DG 14:0_20:5

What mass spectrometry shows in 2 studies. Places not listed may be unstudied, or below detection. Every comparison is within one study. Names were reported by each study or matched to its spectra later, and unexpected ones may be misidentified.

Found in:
feces (Mus musculus) | 1 study
liver (Mus musculus) | 1 study
liver tumor (Mus musculus) | 1 study